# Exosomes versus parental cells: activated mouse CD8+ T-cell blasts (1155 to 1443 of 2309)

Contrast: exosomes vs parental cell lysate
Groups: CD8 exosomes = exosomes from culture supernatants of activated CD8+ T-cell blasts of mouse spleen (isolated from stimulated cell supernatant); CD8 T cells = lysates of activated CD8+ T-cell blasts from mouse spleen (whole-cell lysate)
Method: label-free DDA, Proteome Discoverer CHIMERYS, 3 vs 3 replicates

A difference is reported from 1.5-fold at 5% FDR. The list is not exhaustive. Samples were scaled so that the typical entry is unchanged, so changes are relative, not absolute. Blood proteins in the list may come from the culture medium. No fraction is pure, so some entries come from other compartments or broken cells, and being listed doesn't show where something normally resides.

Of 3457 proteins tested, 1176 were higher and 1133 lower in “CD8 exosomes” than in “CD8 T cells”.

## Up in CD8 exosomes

| gene name | protein | fold change | q |
| --- | --- | --- | --- |
| Tnfsf14 | Tumor necrosis factor ligand superfamily member 14 | 6.5x | 9e-05 |
| Itgav | Integrin alpha-V | 6.5x | 2e-07 |
| Tmem9b | Transmembrane protein 9B | 6.5x | 0.005 |
| Flot1 | Flotillin-1 | 6.4x | 0.0002 |
| Aida | Axin interactor, dorsalization-associated protein | 6.4x | 0.0006 |
| Ifnar2 | Interferon alpha/beta receptor 2 | 6.4x | 3e-05 |
| Ykt6 | Synaptobrevin homolog YKT6 | 6.4x | 3e-06 |
| Meak7 | MTOR-associated protein MEAK7 | 6.3x | 7e-05 |
| Ndrg2 | Protein NDRG2 | 6.3x | 0.0007 |
| Rab2a | Ras-related protein Rab-2A | 6.2x | 4e-07 |
| Rab7a | Ras-related protein Rab-7a | 6.2x | 4e-07 |
| Stx16 | Syntaxin-16 | 6.1x | 0.002 |
| Pkn2 | Serine/threonine-protein kinase N2 | 6.1x | 0.0001 |
| Dag1 | Dystroglycan 1 | 6.1x | 0.0003 |
| Gzmc | Granzyme C | 6x | 8e-05 |
| Stk10 | Serine/threonine-protein kinase 10 | 6x | 3e-05 |
| Mettl16 | RNA N(6)-adenosine-methyltransferase METTL16 | 6x | 2e-05 |
| Ndrg3 | Protein NDRG3 | 6x | 8e-05 |
| Sri | Sorcin | 6x | 1e-06 |
| Fyn | Tyrosine-protein kinase Fyn | 6x | 4e-07 |
| Spcs2 | Signal peptidase complex subunit 2 | 6x | 2e-06 |
| Brk1 | Protein BRICK1 | 5.9x | 0.0002 |
| Rabepk | Rab9 effector protein with kelch motifs | 5.9x | 0.0003 |
| Ascc3 | Activating signal cointegrator 1 complex subunit 3 | 5.9x | 0.0003 |
| Mpp7 | MAGUK p55 subfamily member 7 | 5.9x | 0.001 |
| Il2rg | Cytokine receptor common subunit gamma | 5.8x | 8e-06 |
| Rhoa | Transforming protein RhoA | 5.8x | 2e-07 |
| Selenot | Thioredoxin reductase-like selenoprotein T | 5.8x | 0.003 |
| Sypl1 | Synaptophysin-like protein 1 | 5.8x | 0.0001 |
| Lrrc8a | Volume-regulated anion channel subunit LRRC8A | 5.8x | 0.007 |
| Armh3 | Armadillo-like helical domain-containing protein 3 | 5.8x | 0.001 |
| Clta | Clathrin light chain A | 5.8x | 0.03 |
| Tnfrsf26 | Tumor necrosis factor receptor superfamily member 26 | 5.8x | 0.0009 |
| Pip4k2b | Phosphatidylinositol 5-phosphate 4-kinase type-2 beta | 5.8x | 0.002 |
| Rin3 | Ras and Rab interactor 3 | 5.7x | 7e-06 |
| Cd63 | CD63 antigen | 5.7x | 0.0003 |
| Polrmt | DNA-directed RNA polymerase, mitochondrial | 5.7x | 0.0007 |
| Sema4d | Semaphorin-4D | 5.7x | 4e-06 |
| Slc9a1 | Sodium/hydrogen exchanger 1 | 5.7x | 0.001 |
| Iqgap1 | Ras GTPase-activating-like protein IQGAP1 | 5.7x | 5e-08 |
| B4galt1 | Beta-1,4-galactosyltransferase 1 | 5.6x | 0.0003 |
| Snap23 | Synaptosomal-associated protein 23 | 5.6x | 0.0001 |
| Cmip | C-Maf-inducing protein | 5.6x | 0.004 |
| Cpm | Carboxypeptidase M | 5.6x | 0.009 |
| Rab11b | Ras-related protein Rab-11B | 5.6x | 4e-07 |
| Cfl1 | Cofilin-1 | 5.5x | 5e-08 |
| Sla | Src-like-adapter | 5.5x | 0.0003 |
| Ttc39c | Tetratricopeptide repeat protein 39C | 5.5x | 4e-05 |
| Gipc1 | PDZ domain-containing protein GIPC1 | 5.5x | 0.009 |
| Esyt2 | Extended synaptotagmin-2 | 5.5x | 3e-06 |
| Bcor | BCL-6 corepressor | 5.5x | 0.001 |
| Pptc7 | Protein phosphatase PTC7 homolog | 5.5x | 9e-05 |
| Scrib | Protein scribble homolog | 5.4x | 0.0004 |
| Slc44a1 | Choline transporter-like protein 1 | 5.4x | 0.001 |
| Cul1 | Cullin-1 | 5.4x | 2e-06 |
| Itch | E3 ubiquitin-protein ligase Itchy | 5.4x | 9e-06 |
| Paip2b | Polyadenylate-binding protein-interacting protein 2B | 5.4x | 8e-05 |
| Rab18 | Ras-related protein Rab-18 | 5.4x | 1e-05 |
| Rnf31 | E3 ubiquitin-protein ligase RNF31 | 5.4x | 0.0006 |
| Abi3 | ABI gene family member 3 | 5.3x | 0.0003 |
| Hbs1l | HBS1-like protein | 5.3x | 0.0004 |
| Ndrg1 | Protein NDRG1 | 5.3x | 4e-06 |
| Fxr2 | RNA-binding protein FXR2 | 5.3x | 0.0008 |
| Arf1 | ADP-ribosylation factor 1 | 5.3x | 3e-08 |
| Shkbp1 | SH3KBP1-binding protein 1 | 5.3x | 0.0002 |
| Atp8b2 | Phospholipid-transporting ATPase ID | 5.2x | 0.0005 |
| Mpp1 | 55 kDa erythrocyte membrane protein | 5.2x | 1e-05 |
| Rap2a | Ras-related protein Rap-2a | 5.2x | 0.0007 |
| B2m | Beta-2-microglobulin | 5.1x | 0.0001 |
| M6pr | Cation-dependent mannose-6-phosphate receptor | 5.1x | 5e-07 |
| Stx8 | Syntaxin-8 | 5.1x | 0.0002 |
| Rpl32 | Large ribosomal subunit protein eL32 | 5.1x | 0.002 |
| Atp6v0d1 | V-type proton ATPase subunit d 1 | 5x | 0.0002 |
| Osbpl9 | Oxysterol-binding protein-related protein 9 | 5x | 0.0002 |
| Naa20 | N-alpha-acetyltransferase 20 | 5x | 0.004 |
| Csnk1a1 | Casein kinase I isoform alpha | 5x | 1e-05 |
| Xpr1 | Solute carrier family 53 member 1 | 5x | 0.006 |
| Arpc1a | Actin-related protein 2/3 complex subunit 1A | 4.9x | 6e-05 |
| Dnttip2 | Deoxynucleotidyltransferase terminal-interacting protein 2 | 4.9x | 0.0002 |
| Twf1 | Twinfilin-1 | 4.9x | 2e-05 |
| Gsn | Gelsolin | 4.9x | 0.0003 |
| Scamp2 | Secretory carrier-associated membrane protein 2 | 4.9x | 0.0002 |
| Calhm6 | Calcium homeostasis modulator protein 6 | 4.8x | 0.0004 |
| Epb41l2 | Band 4.1-like protein 2 | 4.8x | 3e-05 |
| Cobll1 | Cordon-bleu protein-like 1 | 4.8x | 0.002 |
| Stambp | STAM-binding protein | 4.8x | 0.0008 |
| Tnfaip8 | Tumor necrosis factor alpha-induced protein 8 | 4.8x | 4e-05 |
| Nedd4l | E3 ubiquitin-protein ligase NEDD4-like | 4.8x | 0.0008 |
| Carmil2 | Capping protein, Arp2/3 and myosin-I linker protein 2 | 4.8x | 0.004 |
| Eomes | Eomesodermin homolog | 4.7x | 0.03 |
| Nars2 | Asparaginyl-tRNA synthetase | 4.7x | 3e-05 |
| Ktn1 | Kinectin | 4.7x | 0.03 |
| Traf5 | TNF receptor-associated factor 5 | 4.7x | 0.0002 |
| Rps7 | Small ribosomal subunit protein eS7 | 4.6x | 0.004 |
| Smc6 | Structural maintenance of chromosomes protein 6 | 4.6x | 5e-05 |
| Tada1 | Transcriptional adapter 1 | 4.6x | 0.0001 |
| Mfsd10 | Major facilitator superfamily domain-containing protein 10 | 4.6x | 0.02 |
| Gng12 | Guanine nucleotide-binding protein G(I)/G(S)/G(O) subunit gamma-12 | 4.6x | 0.004 |
| Gdi1 | Rab GDP dissociation inhibitor alpha | 4.6x | 8e-06 |
| Dip2a | Disco-interacting protein 2 homolog A | 4.6x | 0.003 |
| Hira | Protein HIRA | 4.6x | 0.001 |
| Myo1f | Unconventional myosin-If | 4.5x | 2e-06 |
| Iqgap2 | Ras GTPase-activating-like protein IQGAP2 | 4.5x | 4e-06 |
| Skap1 | Src kinase-associated phosphoprotein 1 | 4.5x | 0.0009 |
| Capn5 | Calpain-5 | 4.5x | 0.02 |
| Lrba | Lipopolysaccharide-responsive and beige-like anchor protein | 4.5x | 0.0005 |
| Notch1 | Neurogenic locus notch homolog protein 1 | 4.5x | 3e-06 |
| Tle3 | Transducin-like enhancer protein 3 | 4.4x | 2e-05 |
| Slc43a3 | Equilibrative nucleobase transporter 1 | 4.4x | 8e-05 |
| Tbc1d10c | Carabin | 4.4x | 2e-06 |
| Lnx2 | Ligand of Numb protein X 2 | 4.4x | 0.009 |
| Rab1a | Ras-related protein Rab-1A | 4.4x | 4e-07 |
| Dennd2d | DENN domain-containing protein 2D | 4.4x | 4e-05 |
| Spg21 | Maspardin | 4.4x | 0.0001 |
| Wdr1 | WD repeat-containing protein 1 | 4.4x | 2e-07 |
| Tubgcp2 | Gamma-tubulin complex component 2 | 4.4x | 4e-05 |
| Rras | Ras-related protein R-Ras | 4.4x | 0.002 |
| Alkbh6 | Probable RNA/DNA demethylase ALKBH6 | 4.4x | 0.01 |
| Ppp1r18 | Phostensin | 4.3x | 0.0002 |
| Prkcd | Protein kinase C delta type | 4.3x | 0.003 |
| IntS13 | Integrator complex subunit 13 | 4.3x | 0.0005 |
| Itga2 | Integrin alpha-2 | 4.3x | 0.007 |
| Lrch4 | Leucine-rich repeat and calponin homology domain-containing protein 4 | 4.3x | 0.0001 |
| Ahcyl2 | Putative adenosylhomocysteinase 3 | 4.2x | 0.005 |
| Ttc7b | Tetratricopeptide repeat protein 7B | 4.2x | 0.003 |
| Pum3 | Pumilio homolog 3 | 4.2x | 3e-07 |
| Snf8 | Vacuolar-sorting protein SNF8 | 4.2x | 0.0001 |
| Pdcd10 | Programmed cell death protein 10 | 4.2x | 3e-06 |
| Khnyn | Protein KHNYN | 4.2x | 0.008 |
| Ogfr | Opioid growth factor receptor | 4.1x | 9e-05 |
| Mark2 | Serine/threonine-protein kinase MARK2 | 4.1x | 2e-05 |
| Cd81 | CD81 antigen | 4.1x | 0.008 |
| Arf5 | ADP-ribosylation factor 5 | 4.1x | 0.0005 |
| Prkca | Protein kinase C alpha type | 4.1x | 5e-05 |
| Ikbkg | NF-kappa-B essential modulator | 4.1x | 0.004 |
| Clcn5 | H(+)/Cl(-) exchange transporter 5 | 4.1x | 9e-05 |
| Med15 | Mediator of RNA polymerase II transcription subunit 15 | 4.1x | 0.004 |
| Dock11 | Dedicator of cytokinesis protein 11 | 4x | 9e-06 |
| Ilvbl | 2-hydroxyacyl-CoA lyase 2 | 4x | 0.007 |
| Rassf2 | Ras association domain-containing protein 2 | 4x | 0.002 |
| Spryd4 | SPRY domain-containing protein 4 | 4x | 0.0002 |
| Gm12250 | Interferon-gamma-inducible GTPase 10 | 4x | 2e-06 |
| Phax | Phosphorylated adapter RNA export protein | 4x | 0.0003 |
| Cyrib | CYFIP-related Rac1 interactor B | 4x | 2e-07 |

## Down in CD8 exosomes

| gene | protein | fold change | q |
| --- | --- | --- | --- |
| Npm1 | Nucleophosmin | 3.2x | 2e-05 |
| Tbce | Tubulin-specific chaperone E | 3.2x | 0.002 |
| Aaas | Aladin | 3.2x | 0.01 |
| Lmnb1 | Lamin-B1 | 3.2x | 7e-07 |
| Mrpl4 | Large ribosomal subunit protein uL4m | 3.2x | 0.002 |
| Alg5 | Dolichyl-phosphate beta-glucosyltransferase | 3.2x | 0.01 |
| Ddx39b | Spliceosome RNA helicase Ddx39b | 3.2x | 3e-05 |
| Ssrp1 | FACT complex subunit SSRP1 | 3.2x | 2e-05 |
| Pola2 | DNA polymerase alpha subunit B | 3.2x | 0.001 |
| Hist2h2aa1 | Histone H2A type 2-A | 3.2x | 0.01 |
| Ddx21 | Nucleolar RNA helicase 2 | 3.1x | 2e-07 |
| Atp6v1d | V-type proton ATPase subunit D | 3.1x | 0.03 |
| Trnt1 | CCA tRNA nucleotidyltransferase 1, mitochondrial | 3.1x | 0.0007 |
| Akap8 | A-kinase anchor protein 8 | 3.1x | 0.03 |
| Srsf10 | Serine/arginine-rich splicing factor 10 | 3.1x | 0.002 |
| Apex1 | DNA repair nuclease/redox regulator APEX1 | 3.1x | 4e-05 |
| Pgam5 | Serine/threonine-protein phosphatase PGAM5, mitochondrial | 3.1x | 0.004 |
| Ddx50 | ATP-dependent RNA helicase DDX50 | 3.1x | 0.0005 |
| Mrto4 | mRNA turnover protein 4 homolog | 3.1x | 2e-05 |
| Dennd4c | DENN domain-containing protein 4C | 3.1x | 0.007 |
| Ddx56 | Probable ATP-dependent RNA helicase DDX56 | 3.1x | 0.04 |
| Cisd1 | CDGSH iron-sulfur domain-containing protein 1 | 3.1x | 0.003 |
| Wdhd1 | WD repeat and HMG-box DNA-binding protein 1 | 3.1x | 0.0006 |
| Fen1 | Flap endonuclease 1 | 3.1x | 2e-05 |
| Rbm28 | RNA-binding protein 28 | 3.1x | 0.0002 |
| Naxe | NAD(P)H-hydrate epimerase | 3x | 0.009 |
| Uap1 | UDP-N-acetylhexosamine pyrophosphorylase | 3x | 0.002 |
| Aqr | RNA helicase aquarius | 3x | 0.03 |
| Srrm1 | Serine/arginine repetitive matrix protein 1 | 3x | 0.009 |
| Sumo1 | Small ubiquitin-related modifier 1 | 3x | 0.002 |
| Rela | Transcription factor p65 | 3x | 0.0006 |
| Txk | Tyrosine-protein kinase TXK | 3x | 0.007 |
| Snd1 | Staphylococcal nuclease domain-containing protein 1 | 3x | 9e-06 |
| Syne3 | Nesprin-3 | 3x | 0.01 |
| Dnajb11 | DnaJ homolog subfamily B member 11 | 3x | 7e-05 |
| Hnrnpd | Heterogeneous nuclear ribonucleoprotein D0 | 3x | 1e-06 |
| Cdk2 | Cyclin-dependent kinase 2 | 3x | 0.0004 |
| Smarca4 | SWI/SNF-related matrix-associated actin-dependent regulator of chromatin subfamily A member 4 | 3x | 8e-05 |
| Pdk1 | [Pyruvate dehydrogenase (acetyl-transferring)] kinase isozyme 1, mitochondrial | 3x | 0.004 |
| Sap18 | Histone deacetylase complex subunit SAP18 | 3x | 0.0003 |
| Pum2 | Pumilio homolog 2 | 3x | 0.003 |
| Rpl29 | Large ribosomal subunit protein eL29 | 3x | 0.0004 |
| Pyhin1 | Pyrin and HIN domain-containing protein 1 | 3x | 0.001 |
| Crlf3 | Cytokine receptor-like factor 3 | 3x | 0.03 |
| Srsf2 | Serine/arginine-rich splicing factor 2 | 3x | 0.0002 |
| Snrnp40 | U5 small nuclear ribonucleoprotein 40 kDa protein | 2.9x | 0.0001 |
| Hsph1 | Heat shock protein 105 kDa | 2.9x | 0.0006 |
| Camk4 | Calcium/calmodulin-dependent protein kinase type IV | 2.9x | 0.002 |
| Lig3 | DNA ligase 3 | 2.9x | 0.003 |
| Hdlbp | Vigilin | 2.9x | 1e-05 |
| Ddx42 | ATP-dependent RNA helicase DDX42 | 2.9x | 4e-05 |
| Fsaf1 | 40S small subunit processome assembly factor 1 | 2.9x | 0.01 |
| Ddx39a | ATP-dependent RNA helicase DDX39A | 2.9x | 3e-06 |
| Bysl | Bystin | 2.9x | 0.001 |
| Mdh2 | Malate dehydrogenase, mitochondrial | 2.9x | 3e-06 |
| Rpa3 | Replication protein A 14 kDa subunit | 2.9x | 0.0001 |
| Tmco1 | Calcium load-activated calcium channel | 2.9x | 0.0007 |
| Fis1 | Mitochondrial fission 1 protein | 2.9x | 0.04 |
| Adpgk | ADP-dependent glucokinase | 2.9x | 0.002 |
| Umps | Uridine 5'-monophosphate synthase | 2.9x | 3e-06 |
| Eif4a3 | Eukaryotic initiation factor 4A-III | 2.9x | 2e-05 |
| Samhd1 | Deoxynucleoside triphosphate triphosphohydrolase SAMHD1 | 2.9x | 2e-05 |
| Dap3 | Small ribosomal subunit protein mS29 | 2.9x | 0.04 |
| Osgep | tRNA N6-adenosine threonylcarbamoyltransferase | 2.9x | 0.003 |
| Gatd3 | Glutamine amidotransferase-like class 1 domain-containing protein 3, mitochondrial | 2.9x | 0.007 |
| Lpcat3 | Lysophospholipid acyltransferase 5 | 2.9x | 0.003 |
| Banf1 | Barrier-to-autointegration factor | 2.9x | 0.002 |
| Ufd1 | Ubiquitin recognition factor in ER-associated degradation protein 1 | 2.9x | 0.002 |
| Lsm3 | U6 snRNA-associated Sm-like protein LSm3 | 2.9x | 0.0002 |
| Cdk7 | Cyclin-dependent kinase 7 | 2.9x | 0.007 |
| Srprb | Signal recognition particle receptor subunit beta | 2.9x | 0.0002 |
| Rpl31 | Large ribosomal subunit protein eL31 | 2.9x | 2e-06 |
| Hnrnpa1 | Heterogeneous nuclear ribonucleoprotein A1 | 2.9x | 1e-05 |
| Erp29 | Endoplasmic reticulum resident protein 29 | 2.9x | 0.006 |
| Qars1 | Glutamine--tRNA ligase | 2.9x | 3e-05 |
| Ncln | BOS complex subunit NCLN | 2.8x | 0.0009 |
| Eif2s2 | Eukaryotic translation initiation factor 2 subunit 2 | 2.8x | 6e-06 |
| Tial1 | Nucleolysin TIAR | 2.8x | 0.0008 |
| Tmx3 | Protein disulfide-isomerase TMX3 | 2.8x | 0.0008 |
| Pbk | Lymphokine-activated killer T-cell-originated protein kinase | 2.8x | 0.01 |
| Rps28 | Small ribosomal subunit protein eS28 | 2.8x | 0.002 |
| Pdk3 | [Pyruvate dehydrogenase (acetyl-transferring)] kinase isozyme 3, mitochondrial | 2.8x | 0.01 |
| Cnot9 | CCR4-NOT transcription complex subunit 9 | 2.8x | 0.04 |
| Nsa2 | Ribosome biogenesis protein NSA2 homolog | 2.8x | 0.03 |
| Smc3 | Structural maintenance of chromosomes protein 3 | 2.8x | 4e-05 |
| Tut4 | Terminal uridylyltransferase 4 | 2.8x | 0.002 |
| Urb1 | Nucleolar pre-ribosomal-associated protein 1 | 2.8x | 0.003 |
| Bud31 | Protein BUD31 homolog | 2.8x | 0.0002 |
| H2bc26 | Histone H2B type 3-B | 2.8x | 0.002 |
| Mrps34 | Small ribosomal subunit protein mS34 | 2.8x | 0.02 |
| Hyou1 | Hypoxia up-regulated protein 1 | 2.7x | 0.001 |
| Ptpn7 | Tyrosine-protein phosphatase non-receptor type 7 | 2.7x | 0.02 |
| Uchl5 | Ubiquitin carboxyl-terminal hydrolase isozyme L5 | 2.7x | 9e-06 |
| Eif3g | Eukaryotic translation initiation factor 3 subunit G | 2.7x | 5e-05 |
| Snrpb | Small nuclear ribonucleoprotein-associated protein B | 2.7x | 2e-05 |
| Pik3cd | Phosphatidylinositol 4,5-bisphosphate 3-kinase catalytic subunit delta isoform | 2.7x | 0.001 |
| Rpl23a | Large ribosomal subunit protein uL23 | 2.7x | 5e-06 |
| Eif5 | Eukaryotic translation initiation factor 5 | 2.7x | 6e-05 |
| Igtp | Immunity-related GTPase family M protein 3 | 2.7x | 3e-05 |
| U2surp | U2 snRNP-associated SURP motif-containing protein | 2.7x | 9e-05 |
| Pwp1 | Periodic tryptophan protein 1 homolog | 2.7x | 0.0008 |
| Parp14 | Protein mono-ADP-ribosyltransferase PARP14 | 2.7x | 0.0006 |
| Lrrc47 | Leucine-rich repeat-containing protein 47 | 2.7x | 0.0008 |
| Parp9 | Protein mono-ADP-ribosyltransferase PARP9 | 2.7x | 0.001 |
| Nit2 | Omega-amidase NIT2 | 2.7x | 0.01 |
| Rrs1 | Ribosome biogenesis regulatory protein homolog | 2.7x | 0.0004 |
| Nedd4 | E3 ubiquitin-protein ligase NEDD4 | 2.7x | 0.003 |
| Bcat2 | Branched-chain-amino-acid aminotransferase, mitochondrial | 2.7x | 0.03 |
| H2ax | Histone H2AX | 2.7x | 0.0002 |
| Cnot2 | CCR4-NOT transcription complex subunit 2 | 2.6x | 0.03 |
| Septin1 | Septin-1 | 2.6x | 6e-05 |
| Top2a | DNA topoisomerase 2-alpha | 2.6x | 5e-06 |
| Cwf19l1 | CWF19-like protein 1 | 2.6x | 0.005 |
| Armc10 | Armadillo repeat-containing protein 10 | 2.6x | 0.01 |
| Gbp7 | Guanylate-binding protein 7 | 2.6x | 0.0004 |
| Hnrnpul1 | Heterogeneous nuclear ribonucleoprotein U-like protein 1 | 2.6x | 0.0002 |
| Uhrf1 | E3 ubiquitin-protein ligase UHRF1 | 2.6x | 4e-05 |
| Abcf1 | ATP-binding cassette sub-family F member 1 | 2.6x | 0.0007 |
| Rrp12 | RRP12-like protein | 2.6x | 0.0002 |
| Sptlc1 | Serine palmitoyltransferase 1 | 2.6x | 0.03 |
| Dimt1 | Dimethyladenosine transferase | 2.6x | 0.03 |
| Rbbp4 | Histone-binding protein RBBP4 | 2.6x | 3e-05 |
| Noc4l | Nucleolar complex protein 4 homolog | 2.6x | 0.0002 |
| Mtpn | Myotrophin | 2.6x | 0.0006 |
| Polr2h | DNA-directed RNA polymerases I, II, and III subunit RPABC3 | 2.6x | 0.008 |
| Fam98b | Protein FAM98B | 2.6x | 0.0001 |
| Nup93 | Nuclear pore complex protein Nup93 | 2.6x | 5e-05 |
| Srpk1 | SRSF protein kinase 1 | 2.6x | 0.0002 |
| Snrpd3 | Small nuclear ribonucleoprotein Sm D3 | 2.6x | 0.0003 |
| Srsf3 | Serine/arginine-rich splicing factor 3 | 2.6x | 5e-05 |
| Ftsj3 | pre-rRNA 2'-O-ribose RNA methyltransferase FTSJ3 | 2.6x | 0.0006 |
| Rad51 | DNA repair protein RAD51 homolog 1 | 2.6x | 4e-05 |
| Hnrnpab | Heterogeneous nuclear ribonucleoprotein A/B | 2.6x | 6e-06 |
| Cnot3 | CCR4-NOT transcription complex subunit 3 | 2.6x | 0.007 |
| Baz1a | Bromodomain adjacent to zinc finger domain protein 1A | 2.6x | 0.0007 |
| Triobp | TRIO and F-actin-binding protein | 2.5x | 0.002 |
| Sart1 | U4/U6.U5 tri-snRNP-associated protein 1 | 2.5x | 0.0009 |
| Rgs14 | Regulator of G-protein signaling 14 | 2.5x | 0.003 |
| Farsb | Phenylalanine--tRNA ligase beta subunit | 2.5x | 9e-05 |
| Galk1 | Galactokinase | 2.5x | 1e-05 |
| Tfip11 | Tuftelin-interacting protein 11 | 2.5x | 0.003 |
| Timm44 | Mitochondrial import inner membrane translocase subunit TIM44 | 2.5x | 0.009 |
| Rps15a | Small ribosomal subunit protein uS8 | 2.5x | 6e-06 |
| Pds5b | Sister chromatid cohesion protein PDS5 homolog B | 2.5x | 0.0003 |
| Csrp1 | Cysteine and glycine-rich protein 1 | 2.5x | 0.005 |